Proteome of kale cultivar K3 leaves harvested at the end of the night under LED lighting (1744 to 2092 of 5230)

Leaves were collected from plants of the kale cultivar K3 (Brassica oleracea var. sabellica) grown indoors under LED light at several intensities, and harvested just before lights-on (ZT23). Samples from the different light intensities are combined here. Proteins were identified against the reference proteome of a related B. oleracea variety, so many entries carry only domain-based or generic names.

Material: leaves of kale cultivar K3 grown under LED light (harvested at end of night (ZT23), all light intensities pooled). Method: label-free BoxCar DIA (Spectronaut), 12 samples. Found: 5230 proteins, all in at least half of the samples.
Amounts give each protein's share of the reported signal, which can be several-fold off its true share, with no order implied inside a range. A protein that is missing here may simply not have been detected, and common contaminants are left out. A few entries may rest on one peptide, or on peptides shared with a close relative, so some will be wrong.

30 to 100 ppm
Endoplasmic reticulum transmembrane protein (A0A0D2ZPL2); V-SNARE domain-containing protein (A0A0D2ZPU3); MOSC domain-containing protein (A0A0D2ZQ12); UDP-glucose 6-dehydrogenase (A0A0D2ZQD4); GDP-L-fucose synthase (A0A0D2ZRE3); Outer envelope pore protein 24B, chloroplastic (A0A0D2ZRQ0); CN hydrolase domain-containing protein (A0A0D2ZRT1); RPW8 domain-containing protein (A0A0D2ZV87); AB hydrolase-1 domain-containing protein (A0A0D2ZXN0); Histone H3 (A0A0D3A131); Phosphoenolpyruvate carboxykinase (ATP) (A0A0D3A156); Costars domain-containing protein (A0A0D3A271).
Epimerase domain-containing protein (A0A0D3A2C4); DUF2012 domain-containing protein (A0A0D3A2P2); Protein kinase domain-containing protein (A0A0D3A2W1); Carboxypeptidase (A0A0D3A311); HP domain-containing protein (A0A0D3A376); Protein kinase domain-containing protein (A0A0D3A3C1); M20_dimer domain-containing protein (A0A0D3A3X1); Plasma membrane-associated cation-binding protein 1 (A0A0D3A4K8); Short-chain dehydrogenase TIC 32, chloroplastic (A0A0D3A5J3); SGS domain-containing protein (A0A0D3A5M5); Protein kinase domain-containing protein (A0A0D3A5U4); PCI domain-containing protein (A0A0D3A627).
Thylakoid lumenal 17.9 kDa protein, chloroplastic (A0A0D3A636); Phytocyanin domain-containing protein (A0A0D3A6Z4); CS domain-containing protein (A0A0D3A749); NADH-u_ox-rdase domain-containing protein (A0A0D3A7M6); Importin subunit alpha (A0A0D3A7R3); Shikimate O-hydroxycinnamoyltransferase (A0A0D3A7S3); Glycosyltransferase (A0A0D3A7W7); At4g15545-like C-terminal domain-containing protein (A0A0D3A7W8); DUF4283 domain-containing protein (A0A0D3A891); Non-specific lipid-transfer protein (A0A0D3A8B0); Pentacotripeptide-repeat region of PRORP domain-containing protein (A0A0D3A9F0); Pyruvate dehydrogenase E1 component subunit alpha (A0A0D3AA76).
Adenosylhomocysteinase (A0A0D3AB15); DUF2470 domain-containing protein (A0A0D3ABW3); WD_REPEATS_REGION domain-containing protein (A0A0D3ACP2); Stress-response A/B barrel domain-containing protein (A0A0D3ACW4); 30S ribosomal protein S6 (A0A0D3ACW9); CTP synthase (A0A0D3AE69); Clathrin heavy chain (A0A0D3AEI6); GOLD domain-containing protein (A0A0D3AF41); Uncharacterized protein (A0A0D3AFH4); Tryptophanyl-tRNA synthetase (A0A0D3AFM3); CCT-theta (A0A0D3AFR5); C3H1-type domain-containing protein (A0A0D3AFY6).
FHA domain-containing protein (A0A0D3AG14); Starch synthase, chloroplastic/amyloplastic (A0A0D3AG41); Inositol hexakisphosphate and diphosphoinositol-pentakisphosphate kinase (A0A0D3AG58); DUF4005 domain-containing protein (A0A0D3AHJ4); DUF668 domain-containing protein (A0A0D3AHS7); MPN domain-containing protein (A0A0D3AHX2); Folylpolyglutamate synthase (A0A0D3AHX7); Malic enzyme (A0A0D3AIM5); Thioredoxin domain-containing protein (A0A0D3AJC3); Glutamine synthetase (A0A0D3AJD2); Protein kinase domain-containing protein (A0A0D3AJD4); ABC transporter domain-containing protein (A0A0D3AJD5).
GPI inositol-deacylase (A0A0D3AJJ9); mRNA cap-binding protein (A0A0D3AJP5); Chaperonin-like RbcX protein (A0A0D3AK11); EF-hand domain-containing protein (A0A0D3AKC5); Malate dehydrogenase (A0A0D3AL91); Lipocln_cytosolic_FA-bd_dom domain-containing protein (A0A0D3ALA9); Transmembrane protein (A0A0D3ALH3); NAD(P)H dehydrogenase (quinone) (A0A0D3AM61); PABS domain-containing protein (A0A0D3AMK3); Prolyl-tRNA synthetase (A0A0D3AMQ7); Glutamine synthetase (A0A0D3ANB9); alpha-D-xyloside xylohydrolase (A0A0D3AP03).
CRAL-TRIO domain-containing protein (A0A0D3AQ02); Phosphoglycerate kinase (A0A0D3ARR0); ULP_PROTEASE domain-containing protein (A0A0D3AST8); Allene oxide synthase (A0A0D3ATF9); ATP-synt_DE_N domain-containing protein (A0A0D3AUT9); Phytocyanin domain-containing protein (A0A0D3AVK9); Nodulin-related protein 1 (A0A0D3AVP7); FAS1 domain-containing protein (A0A0D3AX58); Histone H2A (A0A0D3AXA2); Sinigrinase (A0A0D3AXE5); Vegetative storage protein (A0A0D3AXT8); Plasma membrane ATPase (A0A0D3AYE9).
Gamma carbonic anhydrase-like 1, mitochondrial (A0A0D3AYJ1); acidPPc domain-containing protein (A0A0D3AYT8); Protein RALF-like 34 (A0A0D3AYW2); Macrophage migration inhibitory factor family protein (A0A0D3AZ97); Mitochondrial glycoprotein family protein (A0A0D3AZD6); RRM domain-containing protein (A0A0D3AZF8); Isocitrate dehydrogenase (A0A0D3AZJ1); Uncharacterized protein (A0A0D3B0D5); Peptidase_M3 domain-containing protein (A0A0D3B0I6); ATP-dependent (S)-NAD(P)H-hydrate dehydratase (A0A0D3B1X2); Protein-serine/threonine phosphatase (A0A0D3B3R3); Alcohol dehydrogenase-like C-terminal domain-containing protein (A0A0D3B3X3).
4a-hydroxytetrahydrobiopterin dehydratase (A0A0D3B407); Uncharacterized protein (A0A0D3B4B4); CTP_transf_like domain-containing protein (A0A0D3B4I2); Uncharacterized protein (A0A0D3B4P2); Apoptosis inhibitor 5 (A0A0D3B4S7); Acetyl-CoA carboxytransferase (A0A0D3B5I8); Uncharacterized protein (A0A0D3B650); S-formylglutathione hydrolase (A0A0D3B694); 3-oxoacyl-[acyl-carrier-protein] reductase (A0A0D3B776); DUF295 domain-containing protein (A0A0D3B791); Retrotransposon gag domain-containing protein (A0A0D3B7J7); Aspartyl aminopeptidase (A0A0D3B7R1).
Elongation factor Tu (A0A0D3B8P7); S-adenosylmethionine synthase (A0A0D3B8Y9); Malic enzyme (A0A0D3B954); Uncharacterized protein (A0A0D3B9A5); UDP-arabinopyranose mutase (A0A0D3B9D8); Clathrin heavy chain (A0A0D3BAA5); Acetyltransferase component of pyruvate dehydrogenase complex (A0A0D3BB71); Phosphoenolpyruvate carboxylase (A0A0D3BBD8); non-specific serine/threonine protein kinase (A0A0D3BCE8); RNA polymerase subunit H/Rpb5 C-terminal domain-containing protein (A0A0D3BCR0); Prefoldin subunit 2 (A0A0D3BCR6); Pyruvate kinase (A0A0D3BCU9).
Proteasome subunit alpha type (A0A0D3BDJ7); EGF-like domain-containing protein (A0A0D3BDP1); UBC core domain-containing protein (A0A0D3BE20); Mitochondrial outer membrane protein porin 2-like (A0A0D3BEK2); RuvB-like helicase (A0A0D3BEL3); Thionin-like protein (A0A0D3BEZ4); CBFD_NFYB_HMF domain-containing protein (A0A0D3BFE6); Nucleobase-ascorbate transporter 6 (A0A0D3BFL7); Nicalin (A0A0D3BGY1); DUF1350 domain-containing protein (A0A0D3BH73); ADF-H domain-containing protein (A0A0D3BHF8); 14_3_3 domain-containing protein (A0A0D3BI14).
T-complex protein 1 subunit epsilon (A0A0D3BIA8); GRAM domain-containing protein (A0A0D3BIK4); PCI domain-containing protein (A0A0D3BIR7); CNNM transmembrane domain-containing protein (A0A0D3BJ61); VWFA domain-containing protein (A0A0D3BJ90); Uncharacterized protein (A0A0D3BJH3); NAD(P)H dehydrogenase subunit M (A0A0D3BJQ7); Xaa-Pro aminopeptidase (A0A0D3BJY4); Aconitate hydratase (A0A0D3BK76); Pectin acetylesterase (A0A0D3BKH0); Carboxypeptidase (A0A0D3BM52); Acid phosphatase (A0A0D3BMD0).
Phosphoenolpyruvate carboxylase (A0A0D3BMV8); Importin N-terminal domain-containing protein (A0A0D3BNS7); Peroxisomal biogenesis factor 11 family protein (A0A0D3BQ64); S1 motif domain-containing protein (A0A0D3BQA5); AMP deaminase (A0A0D3BQZ1); RRM domain-containing protein (A0A0D3BRA0); Protein kinase domain-containing protein (A0A0D3BTD8); PPM-type phosphatase domain-containing protein (A0A0D3BTL1); ThiC-associated domain-containing protein (A0A0D3BTS9); Tubulin beta chain (A0A0D3BTT7); ULP_PROTEASE domain-containing protein (A0A0D3BU30); DUF4101 domain-containing protein (A0A0D3BUP8).
Cysteine protease (A0A0D3BUR1); PCI domain-containing protein (A0A0D3BUR6); Chalcone_isomerase domain-containing protein (A0A0D3BW42); Dihydrolipoamide acetyltransferase component of pyruvate dehydrogenase complex (A0A0D3BYK1); mRNA cap-binding protein (A0A0D3BZ70); ER membrane protein complex subunit 10 (A0A0D3BZA6); Pyridoxal kinase (A0A0D3BZJ3); 14_3_3 domain-containing protein (A0A0D3BZM6); Cysteinyl-tRNA synthetase (A0A0D3BZQ3); Signal sequence receptor subunit alpha (A0A0D3C0Y3); Uncharacterized protein (A0A0D3C165); Peroxidase (A0A0D3C169).
Uncharacterized protein (A0A0D3C1J0); Uncharacterized protein (A0A0D3C1U0); Cytochrome b5 heme-binding domain-containing protein (A0A0D3C1Y8); K Homology domain-containing protein (A0A0D3C265); Membrane insertase YidC/Oxa/ALB C-terminal domain-containing protein (A0A0D3C2Q1); 3-oxoacyl-[acyl-carrier-protein] reductase (A0A0D3C2U1); Uncharacterized protein (A0A0D3C3D3); NAD(P)-bd_dom domain-containing protein (A0A0D3C443); Tr-type G domain-containing protein (A0A0D3C4G4); Ethanolamine-phosphate cytidylyltransferase (A0A0D3C507); S1 motif domain-containing protein (A0A0D3C5D1); thiocyanate methyltransferase (A0A0D3C660).
Protein CHLORORESPIRATORY REDUCTION 6, chloroplastic (A0A0D3C6S2); PlsC domain-containing protein (A0A0D3C6T0); RCK N-terminal domain-containing protein (A0A0D3C6U6); Subtilisin-like protease (A0A0D3C6V1); Germin-like protein (A0A0D3C734); Aldo_ket_red domain-containing protein (A0A0D3C7L3); Protein MITOFERRINLIKE 1, chloroplastic (A0A0D3C7N7); MFS domain-containing protein (A0A0D3C8L7); PseudoU_synth_1 domain-containing protein (A0A0D3C8V3); Proteasome endopeptidase complex (A0A0D3C9H2); EF-hand domain-containing protein (A0A0D3C9N4); RRM domain-containing protein (A0A0D3CA35).
NAD(P)-binding domain-containing protein (A0A0D3CAU9); Aminotran_1_2 domain-containing protein (A0A0D3CB04); Actin-related protein 4 (A0A0D3CB83); DYW domain-containing protein (A0A0D3CB87); Acyl-activating enzyme 1, peroxisomal (A0A0D3CBT2); CRAL-TRIO domain-containing protein (A0A0D3CCG0); AD domain-containing protein (A0A0D3CCV4); Glycosyltransferase (A0A0D3CCV6); NAD(P)-bd_dom domain-containing protein (A0A0D3CDN4); Prefoldin subunit 6 (A0A0D3CEM7); Ferredoxin--NADP reductase, chloroplastic (A0A0D3CEX0); CRAL-TRIO domain-containing protein (A0A0D3CEZ4).
Aspartokinase (A0A0D3CF48); Protein argonaute 2-like (A0A0D3CF52); Glycerol-3-phosphate acyltransferase, chloroplastic (A0A0D3CGS6); UV-B-induced protein At3g17800, chloroplastic (A0A0D3CGT9); Phosphoribosyl-AMP cyclohydrolase (A0A0D3CGX0); Sulfate adenylyltransferase (A0A0D3CH25); TPR_REGION domain-containing protein (A0A0D3CKD3); Beta-galactosidase (A0A0D3CKH8); Aha1_N domain-containing protein (A0A0D3CKZ2); AB hydrolase-1 domain-containing protein (A0A0D3CLC5); HMA domain-containing protein (A0A0D3CLE1); TOG domain-containing protein (A0A0D3CLQ2).
Importin N-terminal domain-containing protein (A0A0D3CLS9); Pectate lyase (A0A0D3CM61); Trafficking protein particle complex subunit 6B (A0A0D3CMP9); PALP domain-containing protein (A0A0D3CMQ7); Lipase_GDSL domain-containing protein (A0A0D3CMU8); DUF2470 domain-containing protein (A0A0D3CMX8); Polynucleotide phosphorylase 1 (A0A0D3CMZ6); NADH dehydrogenase [ubiquinone] 1 alpha subcomplex subunit 12 (A0A0D3CN45); Sieve element occlusion N-terminal domain-containing protein (A0A0D3CNC4); 3Beta_HSD domain-containing protein (A0A0D3CNW6); Signal recognition particle 54 kDa protein (A0A0D3CPB9); Chlororespiratory reduction 41 (A0A0D3CPX2).
protein disulfide-isomerase (A0A0D3CQ74); RanBD1 domain-containing protein (A0A0D3CRC9); Peptidase_S9 domain-containing protein (A0A0D3CSM0); Usp domain-containing protein (A0A0D3CTQ3); OMPdecase (A0A0D3CTT3); Chlorophyll a-b binding protein, chloroplastic (A0A0D3CTW2); 40S ribosomal protein S26 (A0A0D3CU38); Uncharacterized protein (A0A0D3CUN7); PCI domain-containing protein (A0A0D3CV30); snRNP core protein D2 (A0A0D3CVE9); Glycerol kinase (A0A0D3CVM4); Nudix hydrolase domain-containing protein (A0A0D3CVR6).
Uncharacterized protein (A0A0D3CVW6); J domain-containing protein (A0A0D3CW25); Ornithine transcarbamylase (A0A0D3CWI0); F-actin-capping protein subunit beta (A0A0D3CZX9); NAD(P)-bd_dom domain-containing protein (A0A0D3D061); DUF1995 domain-containing protein (A0A0D3D099); Formylglycinamide ribonucleotide amidotransferase (A0A0D3D0L4); WAT1-related protein (A0A0D3D0X2); Uncharacterized protein (A0A0D3D0Y9); Tubulin beta chain (A0A0D3D0Z2); MaoC-like domain-containing protein (A0A0D3D122); Cyclin N-terminal domain-containing protein (A0A0D3D140).
Uncharacterized protein (A0A0D3D1L1); Protein VTE6, chloroplastic (A0A0D3D1M1); Peptidase C14 caspase domain-containing protein (A0A0D3D1T5); WD_REPEATS_REGION domain-containing protein (A0A0D3D2L9); Inorganic diphosphatase (A0A0D3D340); ANK_REP_REGION domain-containing protein (A0A0D3D3F3); RPOLD domain-containing protein (A0A0D3D418); DNA-directed RNA polymerase (A0A0D3D461); Pyruvate dehydrogenase E1 component subunit alpha (A0A0D3D6Z0); Bet_v_1 domain-containing protein (A0A0D3D757); NAC-A/B domain-containing protein (A0A0D3D7Q6); Subtilisin-like protease (A0A0D3D851).
DNA helicase (A0A0D3D913); Uncharacterized protein (A0A0D3D9S7); CTP_transf_like domain-containing protein (A0A0D3DA04); Uncharacterized protein (A0A0D3DB06); Gp_dh_N domain-containing protein (A0A0D3DB23); Inactive shikimate kinase like 1, chloroplastic (A0A0D3DB43); Uridine kinase (A0A0D3DB73); 5'-nucleotidase (A0A0D3DBW9); Mitochondrial Rho GTPase (A0A0D3DCG5); Heat shock 70 kDa protein 17 (A0A0D3DEG8); Beta-amylase (A0A0D3DEJ8); Methyltransf_11 domain-containing protein (A0A0D3DGT1).
Proteasome subunit beta (A0A0D3DH55); 40S ribosomal protein S3a (A0A0D3DHQ0); Subtilisin-like protease (A0A0D3DHR5); Senescence domain-containing protein (A0A0D3DHX4); Aldehyde dehydrogenase (A0A0D3DHY7); GrpE protein homolog (A0A0D3DKG5); Acetyl-CoA carboxylase (A0A0D3DKH5); Methanethiol oxidase (A0A0D3DLN8); Sinigrinase (A0A0D3DLW1); Single-stranded DNA binding protein Ssb-like OB fold domain-containing protein (A0A0D3DNB1); Calreticulin (A0A0D3DNG2); CBS domain-containing protein (A0A0D3DNJ5).
Peptidase A1 domain-containing protein (A0A0D3DP78); Methionine aminopeptidase (A0A0D3DPH2); Uncharacterized protein (A0A0D3DPL0); Single-stranded DNA-binding protein WHY1, chloroplastic (A0A0D3DPN9); ACT domain-containing protein ACR (A0A0D3DPX1); Nascent polypeptide-associated complex subunit beta (A0A0D3DQ37); Uncharacterized protein (A0A0D3DQ96); B12D protein (A0A0D3DRA8); Peroxidase (A0A0D3DRJ8); ATP synthase subunit d, mitochondrial (A0A0D3DS71); Tryptophan synthase (A0A0D3DT23); Delta-1-pyrroline-5-carboxylate synthase (A0A0D3DTF3).
Peptidyl-prolyl cis-trans isomerase (A0A0D3DTH7); Eukaryotic translation initiation factor 3 subunit C (A0A0D3DTK0); TPR_REGION domain-containing protein (A0A0D3DTK8); Alpha-galactosidase (A0A0D3DTM0); Eukaryotic translation initiation factor 3 subunit E (A0A0D3DTW7); J domain-containing protein (A0A0D3DV40); UTP-monosaccharide-1-phosphate uridylyltransferase (A0A0D3DVG6); Epimerase domain-containing protein (A0A0D3DWD9); Aminotran_1_2 domain-containing protein (A0A0D3DWU7); Uncharacterized protein (A0A0D3DX16); Glyceraldehyde-3-phosphate dehydrogenase (A0A0D3DXN8); PPDK_N domain-containing protein (A0A0D3DY28).
Biotin carboxylase (A0A0D3DY71); Translocase of chloroplast (A0A0D3DZA7); 60S ribosomal protein L34 (A0A0D3E0L4); CBM20 domain-containing protein (A0A0D3E190); Inositol polyphosphate multikinase (A0A0D3E1R9); Fn3_like domain-containing protein (A0A0D3E266); 4-alpha-glucanotransferase (A0A0D3E296); NADH dehydrogenase [ubiquinone] iron-sulfur protein 4, mitochondrial (A0A0D3E2F2); Thioredoxin reductase (A0A0D3E351); ATP phosphoribosyltransferase (A0A0D3E5N1); Calreticulin (A0A0D3E5U4); Uncharacterized protein (A0A0D3E627).
Eukaryotic translation initiation factor 3 subunit D (A0A0D3E6G0); Mitochondrial carnitine/acylcarnitine carrier-like protein (A0A0D3E6Y9); 4-coumarate--CoA ligase (A0A0D3E813); Large ribosomal subunit protein uL6 alpha-beta domain-containing protein (A0A0D3E8Y0); Beta-adaptin-like protein (A0A0D3E991); Aldo_ket_red domain-containing protein (A0A0D3EAQ8); Uncharacterized protein (A0A0D3EB98); Glycerophosphodiester phosphodiesterase (A0A0D3EBD1); Profilin (A0A0D3EBU1); Lipocln_cytosolic_FA-bd_dom domain-containing protein (A0A0D3ECA7); DUF7906 domain-containing protein (A0A0D3ECA9); Protein kinase domain-containing protein (A0A0D3ECM4).
Uncharacterized protein (A0A0D3EDG5); eIF2B_5 domain-containing protein (A0A0D3EDL5); DUF3700 domain-containing protein (A0A0D3EE43); CCR4-NOT transcription complex subunit 11 (A0A0D3EEE2); Glutamine synthetase (A0A0D3EF05); UDP-glucose 6-dehydrogenase (A0A0D3EFA9); Peptidase A1 domain-containing protein (A0A0D3EGD3); Fn3_like domain-containing protein (A0A0D3EGE9); ATP-dependent RNA helicase (A0A0D3EGT6); SUN domain-containing protein (A0A0D3EHQ6); Tho1_MOS11_C domain-containing protein (A0A0D3EI99); Glutamyl-tRNA(Gln) amidotransferase subunit A, chloroplastic/mitochondrial (GATA).
U6 snRNA-associated Sm-like protein LSm8 (LSM8).